**hdrC1 – H(2)/formate:CoB-CoM heterodisulfide,ferredoxin reductase subunit C1, Methanococcus maripaludis**

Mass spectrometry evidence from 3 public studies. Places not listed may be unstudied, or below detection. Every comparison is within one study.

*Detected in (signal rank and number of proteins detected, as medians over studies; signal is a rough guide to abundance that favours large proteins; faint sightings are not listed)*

• cultured cells | #130 of 730 (3 studies, 100 to 340)
• cultured cells (Methanococcus maripaludis with Desulfovibrio vulgaris) | #620 of 3000 (1 study)

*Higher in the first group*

• syntrophic coculture of Methanococcus maripaludis and Desulfovibrio vulgaris; HR2 coculture sample 1000 vs ancestral coculture: 2.1x (n=5)